Title: Proteome of the human SD-1 leukemia cell line [1-519 of 5711]

SD-1 is a human leukemia cell line. Its whole-cell proteome was measured by label-free mass spectrometry as part of a panel of leukemia lines, in a study of immunoproteasome dependence in KMT2A-rearranged leukemia.

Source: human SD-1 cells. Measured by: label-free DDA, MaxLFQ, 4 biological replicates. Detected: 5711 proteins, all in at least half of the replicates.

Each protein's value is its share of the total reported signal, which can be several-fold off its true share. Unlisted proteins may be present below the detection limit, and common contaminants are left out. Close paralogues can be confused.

ACTG1 [2.1%]
EEF1A1/EEF1A1P5 [1.3%]
GAPDH [1.1%]
H2BC4/H2BC12/H2BC12L/… [1.1%]
EEF2 [1%]
HSP90AB1 [0.97%]
HSPA8 [0.92%]
TUBB [0.81%]
VIM [0.8%]
LCP1 [0.77%]
PKM [0.76%]
ENO1 [0.75%]
HSPD1 [0.75%]
TUBA1B [0.67%]
ALDOA [0.64%]
H4C1 [0.63%]
MYH9 [0.63%]
H2AC18/H2AC20 [0.61%]
FLNA [0.53%]
H1-2 [0.52%]
HNRNPA2B1 [0.52%]
NCL [0.5%]
NPM1 [0.48%]
PFN1 [0.46%]
PRDX1 [0.45%]
HSP90B1 [0.43%]
HSPA5 [0.41%]
CFL1 [0.41%]
HSP90AA1 [0.37%]
LDHA [0.37%]
H3C15 [0.37%]
CALR [0.36%]
TPI1 [0.34%]
HNRNPK [0.33%]
CORO1A [0.33%]
YWHAE [0.32%]
HSPA9 [0.32%]
ATP5F1B [0.31%]
PPIA [0.3%]
HNRNPU [0.3%]
ANXA6 [0.3%]
RPS4X [0.28%]
HNRNPM [0.28%]
LDHB [0.28%]
P4HB [0.28%]
PGK1 [0.28%]
ATP5F1A [0.26%]
RPS3A [0.25%]
HNRNPA1 [0.25%]
TLN1 [0.25%]
MSN [0.25%]
PDIA3 [0.25%]
TMSB4X [0.24%]
RPS3 [0.23%]
PRKDC [0.23%]
EIF4A1 [0.23%]
DDX5 [0.23%]
VCP [0.23%]
LRPPRC [0.23%]
EIF5A/EIF5AL1 [0.23%]
FASN [0.23%]
SLC25A6 [0.22%]
RPS27A [0.22%]
HNRNPC [0.22%]
UBA1 [0.21%]
SPTAN1 [0.21%]
STIP1 [0.21%]
RPL3 [0.21%]
MDH2 [0.21%]
NME2 [0.21%]
H1-5 [0.2%]
CLTC [0.2%]
MTHFD1 [0.2%]
RPL6 [0.2%]
LMNB1 [0.2%]
RPS2 [0.2%]
ATIC [0.2%]
CCT2 [0.2%]
ACTN4 [0.19%]
RAN [0.19%]
CANX [0.19%]
CCT8 [0.19%]
LGALS1 [0.19%]
PSME1 [0.19%]
TPM3 [0.18%]
SPTBN1 [0.18%]
RPL7 [0.18%]
KPNB1 [0.18%]
EEF1G [0.18%]
PHB1 [0.18%]
DHX9 [0.18%]
RPL4 [0.18%]
CCT5 [0.18%]
GPI [0.17%]
PGAM1 [0.17%]
SFPQ [0.17%]
RPLP0/RPLP0P6 [0.17%]
CCT3 [0.17%]
RPL7A [0.17%]
RPL10A [0.16%]
HLA-DRA [0.16%]
PABPC1 [0.16%]
PCBP1 [0.16%]
SERBP1 [0.16%]
HLA-DRB1 [0.16%]
PTBP1 [0.15%]
XRCC5 [0.15%]
XRCC6 [0.15%]
RACK1 [0.15%]
SND1 [0.15%]
HNRNPH1 [0.15%]
PSME2 [0.14%]
RPS9 [0.14%]
TKT [0.14%]
LMNA [0.14%]
CCT4 [0.14%]
RPS19 [0.14%]
ACTC1/ACTA1 [0.14%]
EEF1D [0.14%]
RPL15 [0.14%]
HLA-A [0.14%]
TCP1 [0.14%]
SET [0.14%]
PARP1 [0.14%]
DYNC1H1 [0.14%]
RPS18 [0.14%]
RPL8 [0.14%]
PDIA4 [0.14%]
TRIM28 [0.14%]
RPS13 [0.14%]
ILF3 [0.13%]
IQGAP1 [0.13%]
TUFM [0.13%]
RPL13 [0.13%]
MATR3 [0.13%]
PA2G4 [0.13%]
HNRNPD [0.13%]
PCNA [0.13%]
EZR [0.13%]
RPL12 [0.13%]
TXN [0.13%]
HNRNPA3 [0.13%]
GDI2 [0.13%]
RPL11 [0.13%]
TXNDC5 [0.13%]
FSCN1 [0.13%]
RPL17 [0.12%]
CCT6A [0.12%]
CSE1L [0.12%]
EIF3A [0.12%]
ACTR3 [0.12%]
PARK7 [0.12%]
AHCY [0.12%]
GCN1 [0.12%]
CAP1 [0.12%]
IPO5 [0.12%]
HNRNPR [0.12%]
RPS12 [0.12%]
HNRNPL [0.12%]
RPSA [0.12%]
RPL18 [0.12%]
SHMT2 [0.12%]
RPS5 [0.11%]
CD74 [0.11%]
YWHAZ [0.11%]
MCM3 [0.11%]
B2M [0.11%]
RPLP2 [0.11%]
RPS6 [0.11%]
VDAC1 [0.11%]
PDIA6 [0.11%]
RPL5 [0.11%]
GANAB [0.11%]
ATP1A1 [0.11%]
RPS10-NUDT3 [0.11%]
HSPA4 [0.11%]
CCT7 [0.11%]
TAGLN2 [0.11%]
ANXA2/ANXA2P2 [0.11%]
ARHGDIB [0.11%]
NONO [0.11%]
RPN1 [0.11%]
SNRNP200 [0.1%]
PPP2R1A [0.1%]
TUBB4B [0.1%]
HNRNPA0 [0.1%]
RPS7 [0.1%]
HSPH1 [0.1%]
PPIB [0.1%]
RPS25 [0.1%]
SYNCRIP [0.1%]
PLEC [0.1%]
EPRS1 [0.1%]
DDX3X [0.1%]
HYOU1 [0.1%]
CAD [0.1%]
MCM6 [0.1%]
CLIC1 [0.099%]
RPL13A [0.099%]
AHNAK [0.099%]
MOB4 [0.098%]
PHB2 [0.098%]
MDH1 [0.098%]
CALM1 [0.097%]
TALDO1 [0.097%]
EIF4G1 [0.097%]
RPL26 [0.096%]
RPL19 [0.096%]
VARS1 [0.095%]
IMPDH2 [0.095%]
RPL27A [0.095%]
RBBP4 [0.094%]
CDC42 [0.092%]
RBMX [0.092%]
ACLY [0.092%]
PGD [0.091%]
RPL18A [0.091%]
RPS16 [0.091%]
RPS17 [0.091%]
IMMT [0.09%]
DDX39B [0.09%]
RPS11 [0.089%]
MCM7 [0.089%]
RPS23 [0.089%]
RPL23A [0.089%]
FLNB [0.088%]
ACO2 [0.088%]
PPA1 [0.088%]
ETFA [0.087%]
ANXA5 [0.086%]
PTPN6 [0.085%]
RPS8 [0.085%]
HNRNPF [0.085%]
CTSC [0.085%]
WDR1 [0.084%]
MCM4 [0.084%]
UBE2N [0.084%]
DDX21 [0.084%]
MYL6 [0.084%]
FBL [0.084%]
DARS1 [0.083%]
COPA [0.083%]
RPL23 [0.083%]
KHSRP [0.082%]
RPL24 [0.081%]
LSP1 [0.081%]
TOP1 [0.081%]
PRPF8 [0.081%]
HMGB1/HMGB1P1 [0.08%]
CAND1 [0.08%]
SUB1 [0.079%]
PDLIM1 [0.078%]
EEF1B2 [0.078%]
RPL27 [0.078%]
ANP32A [0.077%]
SF3B1 [0.077%]
IRF4 [0.077%]
RPS20 [0.077%]
YWHAG [0.076%]
RPS15A [0.076%]
GSTP1 [0.075%]
DDX1 [0.075%]
ARPC2 [0.075%]
H2AZ2/H2AZ1 [0.075%]
CAPZB [0.074%]
PSMD2 [0.074%]
YWHAB [0.073%]
GART [0.073%]
TPR [0.073%]
NASP [0.073%]
PTMA [0.072%]
RPL14 [0.072%]
NAP1L1 [0.072%]
MCM5 [0.072%]
MKI67 [0.072%]
AARS1 [0.071%]
TPT1 [0.071%]
AK2 [0.071%]
SRSF1 [0.071%]
FH [0.071%]
YBX1 [0.07%]
YARS1 [0.07%]
MAP4 [0.07%]
RPL10 [0.07%]
RPL28 [0.07%]
STMN1 [0.07%]
PLS3 [0.069%]
RPL31 [0.069%]
DPYSL2 [0.069%]
COX4I1 [0.069%]
PRDX3 [0.069%]
MARCKS [0.069%]
LAP3 [0.068%]
ARPC1B [0.067%]
ARHGDIA [0.067%]
PSMA1 [0.067%]
PFAS [0.067%]
FUBP1 [0.067%]
NAMPT [0.067%]
HCLS1 [0.067%]
HSPE1 [0.066%]
THRAP3 [0.066%]
PAICS [0.066%]
PSMA7 [0.066%]
RNF213 [0.066%]
UQCRC2 [0.066%]
HMGB2 [0.066%]
TRAP1 [0.066%]
XPO1 [0.065%]
EIF3C/EIF3CL [0.065%]
COPB1 [0.065%]
PCBP2 [0.065%]
TFRC [0.065%]
NUDC [0.065%]
HNRNPAB [0.065%]
COPG1 [0.065%]
DUT [0.064%]
SSB [0.064%]
RPL9 [0.064%]
MYBBP1A [0.064%]
HADHA [0.063%]
HUWE1 [0.063%]
NUMA1 [0.063%]
TARS1 [0.063%]
DDX17 [0.063%]
GOT2 [0.063%]
RPS26/RPS26P11 [0.063%]
MACF1 [0.062%]
GARS1 [0.062%]
G3BP1 [0.062%]
GFPT1 [0.062%]
FABP5 [0.062%]
IARS1 [0.062%]
SOD1 [0.062%]
MCM2 [0.062%]
RPS14 [0.061%]
RAB11A [0.061%]
ILF2 [0.061%]
BANF1 [0.06%]
DDB1 [0.06%]
RANBP2 [0.06%]
HMGA1 [0.06%]
EIF4B [0.06%]
RPS21 [0.059%]
RSL1D1 [0.059%]
RAC2 [0.059%]
NOP56 [0.059%]
TPM4 [0.059%]
FEN1 [0.059%]
SUPT16H [0.059%]
KARS1 [0.058%]
RUVBL1 [0.058%]
PRDX6 [0.058%]
SF3B2 [0.058%]
HLA-C [0.058%]
EFTUD2 [0.058%]
MS4A1 [0.057%]
CHD4 [0.057%]
SF3B3 [0.057%]
RPL32 [0.057%]
C1QBP [0.057%]
PSMD1 [0.057%]
EIF3B [0.056%]
RPL29 [0.056%]
EHD1 [0.056%]
APEX1 [0.056%]
SRSF7 [0.055%]
ALDH18A1 [0.055%]
VDAC2 [0.055%]
RPS27 [0.055%]
OLA1 [0.055%]
HSPA1A [0.055%]
PTGES3 [0.055%]
DHX15 [0.054%]
EIF2S3/EIF2S3B [0.054%]
PRDX2 [0.054%]
KHDRBS1 [0.054%]
RPN2 [0.054%]
HNRNPUL2 [0.054%]
SF3A1 [0.054%]
MACROH2A1 [0.054%]
EIF3L [0.053%]
PSMA5 [0.053%]
PSMD11 [0.053%]
PPP1CA [0.053%]
PRDX5 [0.053%]
BASP1 [0.052%]
CACYBP [0.052%]
ARF1 [0.052%]
RBBP7 [0.052%]
RANBP1 [0.052%]
RPL34 [0.051%]
NPEPPS [0.051%]
MARS1 [0.051%]
RPL35A [0.051%]
IDH3A [0.051%]
SRRT [0.051%]
MIF [0.051%]
GSPT1 [0.05%]
KPNA2 [0.05%]
IPO4 [0.05%]
ERP44 [0.05%]
PSMA6 [0.05%]
PSMA3 [0.05%]
PDCD6IP [0.05%]
PEBP1 [0.049%]
PSMC4 [0.049%]
KTN1 [0.049%]
ATP5PD [0.049%]
H3C1 [0.049%]
FERMT3 [0.049%]
QARS1 [0.049%]
EIF5B [0.048%]
HNRNPDL [0.048%]
ATP5PB [0.048%]
YWHAQ [0.048%]
NOLC1 [0.048%]
RARS1 [0.048%]
CS [0.048%]
RNH1 [0.048%]
RANGAP1 [0.048%]
RAP1B/RAP1BL [0.047%]
SLC25A3 [0.047%]
CAPZA1 [0.047%]
FARSB [0.047%]
COPB2 [0.047%]
SRSF6 [0.047%]
STRAP [0.047%]
FAU [0.047%]
RPL21 [0.047%]
MTDH [0.047%]
HDLBP [0.047%]
DIAPH1 [0.046%]
RBM14 [0.046%]
NAA15 [0.046%]
CNDP2 [0.046%]
PSIP1 [0.046%]
CSDE1 [0.046%]
U2AF2 [0.046%]
NOP58 [0.046%]
RPS15 [0.046%]
MAT2A [0.045%]
PRKCSH [0.045%]
IDH2 [0.045%]
ST13/ST13P5 [0.045%]
RPS28 [0.044%]
FUS [0.044%]
RUVBL2 [0.044%]
HINT1 [0.044%]
SRSF3 [0.044%]
UQCRC1 [0.044%]
FDXR [0.044%]
ABCE1 [0.044%]
SP100 [0.044%]
HLA-B [0.043%]
EIF3F [0.043%]
EIF3I [0.043%]
ACTR2 [0.043%]
TMPO [0.043%]
PFKM [0.043%]
ARPC4 [0.042%]
SRP14 [0.042%]
STAT1 [0.042%]
ACADM [0.042%]
TCOF1 [0.042%]
RAB1A [0.042%]
TPP2 [0.042%]
MYO1G [0.042%]
HDGF [0.042%]
RTCB [0.041%]
DNAJA1 [0.041%]
ATP2A2 [0.041%]
PSMB1 [0.041%]
CCAR2 [0.041%]
SNRPD2 [0.041%]
FKBP4 [0.041%]
LRRFIP1 [0.041%]
GLS [0.041%]
LRRC59 [0.041%]
USP7 [0.041%]
UBE2L3 [0.041%]
CBX3 [0.041%]
AP1B1 [0.041%]
RTRAF [0.04%]
AHSA1 [0.04%]
ADAR [0.04%]
GMPS [0.04%]
NAT10 [0.04%]
SSRP1 [0.039%]
PSMD13 [0.039%]
FMC1/LUC7L2 [0.039%]
NUP210 [0.039%]
NOP2 [0.039%]
WARS1 [0.039%]
DDOST [0.039%]
ELAVL1 [0.039%]
SNU13 [0.039%]
RAD23B [0.039%]
CAPRIN1 [0.039%]
PSMC2 [0.039%]
UBR4 [0.039%]
DPP3 [0.038%]
COX5B [0.038%]
NACA [0.038%]
UPF1 [0.038%]
ERP29 [0.038%]
RCC2 [0.038%]
SMC1A [0.038%]
SMC4 [0.038%]
GNAI2 [0.038%]
EIF3E [0.038%]
DNMT1 [0.038%]
DOCK2 [0.038%]
PDCD11 [0.038%]
ANP32B [0.037%]
RASAL3 [0.037%]
MX1 [0.037%]
USP5 [0.037%]
NNT [0.037%]

The most abundant proteins are general cellular machinery: actin, elongation factors, glycolytic enzymes, histones and chaperones. Plastin-2 and coronin-1A, both leukocyte-specific cytoskeletal proteins, reflect a hematopoietic cytoskeleton.